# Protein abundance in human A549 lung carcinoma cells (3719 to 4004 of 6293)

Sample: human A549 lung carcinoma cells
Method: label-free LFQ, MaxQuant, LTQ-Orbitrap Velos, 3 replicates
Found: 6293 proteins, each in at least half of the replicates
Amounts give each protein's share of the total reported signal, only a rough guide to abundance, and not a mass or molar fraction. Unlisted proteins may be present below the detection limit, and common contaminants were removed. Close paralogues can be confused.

gene	protein name	amount (ppm)
EMP3	Epithelial membrane protein 3	18
SLC7A2	Cationic amino acid transporter 2	18
PROCR	Endothelial protein C receptor	18
MOSPD2	Motile sperm domain-containing protein 2	18
C12orf57	Protein C10	18
PATL1	Protein PAT1 homolog 1	18
IFT25	Intraflagellar transport protein 25 homolog	18
PSMG4	Proteasome assembly chaperone 4	18
LNPK	Endoplasmic reticulum junction formation protein lunapark	18
ATG4B	Cysteine protease ATG4B	18
MFSD5	Molybdate-anion transporter	18
PARG	Poly(ADP-ribose) glycohydrolase	18
KPNA6	Importin subunit alpha-7	18
ZNF622	Cytoplasmic 60S subunit biogenesis factor ZNF622	18
NSRP1	Nuclear speckle splicing regulatory protein 1	18
NUDCD3	NudC domain-containing protein 3	18
LIMA1	LIM domain and actin-binding protein 1	18
TMX4	Thioredoxin-related transmembrane protein 4	18
CLCN7	H(+)/Cl(-) exchange transporter 7	18
EXOC8	Exocyst complex component 8	18
MED12	Mediator of RNA polymerase II transcription subunit 12	18
ASB9	Ankyrin repeat and SOCS box protein 9	18
POLR2G	DNA-directed RNA polymerase II subunit RPB7	18
STEAP1	STEAP1 protein	18
RABEPK	Rab9 effector protein with kelch motifs	18
IRAK1	Interleukin-1 receptor-associated kinase 1	18
IKBKG	NF-kappa-B essential modulator	18
RETREG3	Reticulophagy regulator 3	18
PREB	Guanine nucleotide-exchange factor SEC12	18
ARHGAP18	Rho GTPase-activating protein 18	18
RNASEH2A	Ribonuclease H2 subunit A	18
ERCC3	General transcription and DNA repair factor IIH helicase/translocase subunit XPB	18
GPAT3	Glycerol-3-phosphate acyltransferase 3	18
ACOX3	Peroxisomal acyl-coenzyme A oxidase 3	18
OAS1	2'-5'-oligoadenylate synthase 1	18
NTPCR	Cancer-related nucleoside-triphosphatase	18
RFTN1	Raftlin	18
GPAA1	GPI-anchor transamidase component GPAA1	18
PEF1	Peflin	18
ATG16L1	Autophagy-related protein 16-1	18
BAZ2A	Bromodomain adjacent to zinc finger domain protein 2A	18
NTRK3	NT-3 growth factor receptor	18
GNPDA2	Glucosamine-6-phosphate deaminase 2	17
PLD1	Phospholipase D1	17
ARHGAP29	Rho GTPase-activating protein 29	17
PDE6D	Retinal rod rhodopsin-sensitive cGMP 3',5'-cyclic phosphodiesterase subunit delta	17
NDRG1	Protein NDRG1	17
RABEP1	Rab GTPase-binding effector protein 1	17
RGS10	Regulator of G-protein signaling 10	17
CREBBP	CREB-binding protein	17
AFAP1L2	Actin filament-associated protein 1-like 2	17
DCUN1D5	DCN1-like protein 5	17
EPB41	Protein 4.1	17
VPS51	Vacuolar protein sorting-associated protein 51 homolog	17
PARD6B	Partitioning defective 6 homolog beta	17
PLD3	5'-3' exonuclease PLD3	17
TRIAP1	TP53-regulated inhibitor of apoptosis 1	17
WASF1	Actin-binding protein WASF1	17
ASAP2	Arf-GAP with SH3 domain, ANK repeat and PH domain-containing protein 2	17
LCMT1	Leucine carboxyl methyltransferase 1	17
MAP1LC3B2/MAP1LC3B	Microtubule-associated protein 1 light chain 3 beta 2	17
TRAM2	Translocating chain-associated membrane protein 2	17
SDC1	Syndecan-1	17
RAMAC	RNA guanine-N7 methyltransferase activating subunit	17
ASF1A	Histone chaperone ASF1A	17
ANKRD28	Serine/threonine-protein phosphatase 6 regulatory ankyrin repeat subunit A	17
ARL14EP	ARL14 effector protein	17
HAUS7	HAUS augmin-like complex subunit 7	17
PCLAF	PCNA-associated factor	17
OBI1	ORC ubiquitin ligase 1	17
LRCH4	Leucine-rich repeat and calponin homology domain-containing protein 4	17
DDB2	DNA damage-binding protein 2	17
ARMC10	Armadillo repeat-containing protein 10	17
COPS8	COP9 signalosome complex subunit 8	17
ALDH3B1	Aldehyde dehydrogenase family 3 member B1	17
ORC5	Origin recognition complex subunit 5	17
MAP3K20	Mitogen-activated protein kinase kinase kinase 20	17
RAB5A	Ras-related protein Rab-5A	17
SRBD1	S1 RNA-binding domain-containing protein 1	17
SEC61G	Protein transport protein Sec61 subunit gamma	17
C1GALT1	Glycoprotein-N-acetylgalactosamine 3-beta-galactosyltransferase 1	17
NUMB	Protein numb homolog	17
UBL4A	Ubiquitin-like protein 4A	17
PANK2	Pantothenate kinase 2, mitochondrial	17
GEMIN6	Gem-associated protein 6	17
TMED8	Protein TMED8	17
MAP2K6	Dual specificity mitogen-activated protein kinase kinase 6	17
GDAP1	Ganglioside-induced differentiation-associated protein 1	17
RAD23A	UV excision repair protein RAD23 homolog A	17
VPS39	Vam6/Vps39-like protein	17
B4DL54	cDNA FLJ59570, highly similar to Protein farnesyltransferase subunit beta (EC 2.5.1.58)	17
ERCC4	DNA repair endonuclease XPF	17
CDK12	Cyclin-dependent kinase 12	17
GPATCH1	G patch domain-containing protein 1	17
TANC2	Protein TANC2	17
ACSS1	Acetyl-coenzyme A synthetase 2-like, mitochondrial	17
CASTOR2	Cytosolic arginine sensor for mTORC1 subunit 2	17
STX18	Syntaxin-18	17
CHTOP	Chromatin target of PRMT1 protein	17
EIF2AK4	eIF-2-alpha kinase GCN2	17
RABEP2	Rab GTPase-binding effector protein 2	17
RICTOR	Rapamycin-insensitive companion of mTOR	17
EVPL	Envoplakin	17
PML	Protein PML	17
HDGFL3	Hepatoma-derived growth factor-related protein 3	17
TPMT	Thiopurine S-methyltransferase	17
TUBGCP6	Gamma-tubulin complex component 6	17
WDR4	tRNA (guanine-N(7)-)-methyltransferase non-catalytic subunit WDR4	17
RIOK1	Serine/threonine-protein kinase RIO1	16
UCKL1	Uridine-cytidine kinase-like 1	16
MRPL48	Large ribosomal subunit protein mL48	16
CHD9	Chromodomain-helicase-DNA-binding protein 9	16
KYAT3	Kynurenine--oxoglutarate transaminase 3	16
GRK2	Beta-adrenergic receptor kinase 1	16
SHC1	SHC-transforming protein 1	16
WDR33	pre-mRNA 3' end processing protein WDR33	16
TRIM24	Transcription intermediary factor 1-alpha	16
DDHD2	Triacylglycerol hydrolase DDHD2	16
FYTTD1	UAP56-interacting factor	16
BOLA3	BolA-like protein 3	16
NDUFB1	NADH dehydrogenase [ubiquinone] 1 beta subcomplex subunit 1	16
SLC30A7	Zinc transporter 7	16
ASPSCR1	Tether containing UBX domain for GLUT4	16
MSRB2	Methionine-R-sulfoxide reductase B2, mitochondrial	16
CBX8	Chromobox protein homolog 8	16
GSTZ1	Maleylacetoacetate isomerase	16
YTHDC1	YTH domain-containing protein 1	16
XRCC4	DNA repair protein XRCC4	16
KIF1C	Kinesin-like protein KIF1C	16
DCAF1	DDB1- and CUL4-associated factor 1	16
FAM177A1	Protein FAM177A1	16
PVR	Poliovirus receptor	16
YOD1	Ubiquitin thioesterase OTU1	16
MAIP1	m-AAA protease-interacting protein 1, mitochondrial	16
TRAPPC12	Trafficking protein particle complex subunit 12	16
PINX1	PIN2/TERF1-interacting telomerase inhibitor 1	16
ASS1	Argininosuccinate synthase	16
STK38L	Serine/threonine-protein kinase 38-like	16
SELENOT	Thioredoxin reductase-like selenoprotein T	16
PURA	Transcriptional activator protein Pur-alpha	16
BRCA2	Breast cancer type 2 susceptibility protein	16
NCBP3	Nuclear cap-binding protein subunit 3	16
POM121C	Nuclear envelope pore membrane protein POM 121C	16
TRAPPC8	Trafficking protein particle complex subunit 8	16
UBAC2	Ubiquitin-associated domain-containing protein 2	16
STRN4	Striatin-4	16
TARS3	Threonine--tRNA ligase 2, cytoplasmic	16
TOR4A	Torsin-4A	16
POLR2D	DNA-directed RNA polymerase II subunit RPB4	16
NUDT15	Nucleotide triphosphate diphosphatase NUDT15	16
TMEM87A	Transmembrane protein 87A	16
CARD8	Caspase recruitment domain-containing protein 8	16
MPHOSPH8	M-phase phosphoprotein 8	16
MT-ATP8	ATP synthase F(0) complex subunit 8	16
ARL2BP	ADP-ribosylation factor-like protein 2-binding protein	16
PPM1H	Protein phosphatase 1H	16
DTX3L	E3 ubiquitin-protein ligase DTX3L	16
CCPG1	Cell cycle progression protein 1	16
IRS2	Insulin receptor substrate 2	16
WDR54	WD repeat-containing protein 54	16
ABI2	Abl interactor 2	16
PRDX2	Peroxiredoxin-2	16
BRD7	Bromodomain-containing protein 7	16
SMYD2	N-lysine methyltransferase SMYD2	16
CDC42EP4	Cdc42 effector protein 4	16
ZBTB7B	Zinc finger and BTB domain-containing protein 7B	16
SNX7	Sorting nexin-7	16
PFDN1	Prefoldin subunit 1	16
ESRP1	Epithelial splicing regulatory protein 1	16
CTTNBP2NL	CTTNBP2 N-terminal-like protein	16
ARMC8	Armadillo repeat-containing protein 8	16
RAP2C	Ras-related protein Rap-2c	16
TMEM147	BOS complex subunit TMEM147	16
DOCK4	Dedicator of cytokinesis protein 4	16
TFB1M	Dimethyladenosine transferase 1, mitochondrial	16
ARSA	Arylsulfatase A	16
ABHD16A	Phosphatidylserine lipase ABHD16A	16
PPP1R11	E3 ubiquitin-protein ligase PPP1R11	15
PCNT	Pericentrin	15
CHUK	Inhibitor of nuclear factor kappa-B kinase subunit alpha	15
CHAF1B	Chromatin assembly factor 1 subunit B	15
LRP1	Prolow-density lipoprotein receptor-related protein 1	15
BICD2	Protein bicaudal D homolog 2	15
ECSIT	Evolutionarily conserved signaling intermediate in Toll pathway, mitochondrial	15
MICU1	Calcium uptake protein 1, mitochondrial	15
BABAM1	BRISC and BRCA1-A complex member 1	15
OCC1	Overexpressed in colon carcinoma 1 protein	15
GNB1L	Guanine nucleotide-binding protein subunit beta-like protein 1	15
NSUN4	5-cytosine rRNA methyltransferase NSUN4	15
TMEM9	Proton-transporting V-type ATPase complex assembly regulator TMEM9	15
GATD1	Glutamine amidotransferase-like class 1 domain-containing protein 1	15
NGRN	Neugrin	15
ELP4	Elongator complex protein 4	15
SHOC2	Leucine-rich repeat protein SHOC-2	15
DCLK2	Serine/threonine-protein kinase DCLK2	15
ACY1	Aminoacylase-1	15
MGAT2	Alpha-1,6-mannosyl-glycoprotein 2-beta-N-acetylglucosaminyltransferase	15
SLC7A11	Cystine/glutamate transporter	15
BECN1	Beclin-1	15
EPN2	Epsin-2	15
FAM83H	Protein FAM83H	15
HECTD3	E3 ubiquitin-protein ligase HECTD3	15
GALNT10	Polypeptide N-acetylgalactosaminyltransferase 10	15
CBL	E3 ubiquitin-protein ligase CBL	15
VPS11	Vacuolar protein sorting-associated protein 11 homolog	15
AKAP10	A-kinase anchor protein 10, mitochondrial	15
ARGLU1	Arginine and glutamate-rich protein 1	15
FAM118B	Protein FAM118B	15
CHEK1	Serine/threonine-protein kinase Chk1	15
PCIF1	mRNA (2'-O-methyladenosine-N(6)-)-methyltransferase	15
FUT8	Alpha-(1,6)-fucosyltransferase	15
SYVN1	E3 ubiquitin-protein ligase synoviolin	15
FBXW11	F-box/WD repeat-containing protein 11	15
MTCL2	Microtubule cross-linking factor 2	15
TBC1D2	TBC1 domain family member 2A	15
MRPL55	Large ribosomal subunit protein mL55	15
VPS33A	Vacuolar protein sorting-associated protein 33A	15
GPAT4	Glycerol-3-phosphate acyltransferase 4	15
SMG6	Telomerase-binding protein EST1A	15
CPNE8	Copine-8	15
PKP4	Plakophilin-4	15
STAT5B	Signal transducer and activator of transcription 5B	15
SLC25A15	Mitochondrial ornithine transporter 1	15
TMEM245	Transmembrane protein 245	15
STAG1	Cohesin subunit SA-1	15
PDLIM2	PDZ and LIM domain protein 2	15
CAMSAP2	Calmodulin-regulated spectrin-associated protein 2	15
DGUOK	Deoxyguanosine kinase, mitochondrial	15
GAMT	Guanidinoacetate N-methyltransferase	15
ZFAND6	AN1-type zinc finger protein 6	15
NXN	Nucleoredoxin	15
IBA57	Iron-sulfur cluster assembly factor IBA57, mitochondrial	15
PLEKHA6	Pleckstrin homology domain-containing family A member 6	15
SDSL	Serine dehydratase-like	15
USP19	Ubiquitin carboxyl-terminal hydrolase	15
NDUFAF1	Complex I intermediate-associated protein 30, mitochondrial	15
MRPL16	Large ribosomal subunit protein uL16m	15
LGALSL	Galectin-related protein	15
NDUFA1	NADH dehydrogenase [ubiquinone] 1 alpha subcomplex subunit 1	15
SPTY2D1	Protein SPT2 homolog	15
VIPAS39	Spermatogenesis-defective protein 39 homolog	15
PRKCD	Protein kinase C delta type	15
SLC9A6	Sodium/hydrogen exchanger 6	15
RBFOX2	RNA binding protein fox-1 homolog 2	15
DLG5	Disks large homolog 5	15
NAA30	N-alpha-acetyltransferase 30	15
RTN4IP1	NAD(P)H oxidoreductase RTN4IP1, mitochondrial	15
BCL9L	B-cell CLL/lymphoma 9-like protein	15
hCG_2043597	cDNA FLJ44718 fis, clone BRACE3022051	15
PYM1	Partner of Y14 and mago	15
COMMD10	COMM domain-containing protein 10	15
PHACTR4	Phosphatase and actin regulator 4	15
GGT1/GGT3P	Glutathione hydrolase 1 proenzyme	15
TCEAL4	Transcription elongation factor A protein-like 4	15
SPG7	Mitochondrial inner membrane m-AAA protease component paraplegin	15
SYNPO	Synaptopodin	15
MELK	Maternal embryonic leucine zipper kinase	15
LRRC8A	Volume-regulated anion channel subunit LRRC8A	15
TMEM160	Transmembrane protein 160	14
KIFAP3	Kinesin-associated protein 3	14
HIRIP3	HIRA-interacting protein 3	14
MRPL14	Large ribosomal subunit protein uL14m	14
APLP2	Amyloid beta precursor like protein 2	14
ARID1B	AT-rich interactive domain-containing protein 1B	14
DCAF8	DDB1- and CUL4-associated factor 8	14
POMK	Protein O-mannose kinase	14
MAOA	Amine oxidase [flavin-containing] A	14
TAB1	TGF-beta-activated kinase 1 and MAP3K7-binding protein 1	14
SSR1	Translocon-associated protein subunit alpha	14
CALCOCO2	Calcium-binding and coiled-coil domain-containing protein 2	14
PPP2R5C	Serine/threonine-protein phosphatase 2A 56 kDa regulatory subunit gamma isoform	14
CGGBP1	CGG triplet repeat-binding protein 1	14
ADGRE5	Adhesion G protein-coupled receptor E5	14
TMEM192	Transmembrane protein 192	14
REPS1	RalBP1-associated Eps domain-containing protein 1	14
STK11IP	Serine/threonine-protein kinase 11-interacting protein	14
FKBP11	Peptidyl-prolyl cis-trans isomerase FKBP11	14
ADPRS	ADP-ribosylhydrolase ARH3	14
GALNT4	Polypeptide N-acetylgalactosaminyltransferase 4	14
NCOA7	Nuclear receptor coactivator 7	14
PODXL	Podocalyxin	14
PRRC2B	Protein PRRC2B	14
DEF6	Differentially expressed in FDCP 6 homolog	14
SIGMAR1	Sigma non-opioid intracellular receptor 1	14
SIRT1	NAD-dependent protein deacetylase sirtuin-1	14
ARAF	Serine/threonine-protein kinase A-Raf	14